## Zymomonas mobilis astB – N-succinylarginine dihydrolase

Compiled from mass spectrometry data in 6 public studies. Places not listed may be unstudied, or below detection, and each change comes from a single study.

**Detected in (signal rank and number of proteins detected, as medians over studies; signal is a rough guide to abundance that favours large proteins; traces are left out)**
- cultured cells: rank 480 of 1500 (6 studies, 370 to 560)

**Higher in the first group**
- cellobiose-adapted growth vs glucose growth, in extracellular fraction (culture supernatant) of Zymomonas mobilis ZM4 expressing Caulobacter crescentus glycosyl hydrolase GH3: 1.7× (n=3)
- 0.15 M isobutanol vs untreated minimal medium, in Zymomonas mobilis ZM4 cultures grown anaerobically: 1.6× (n=4)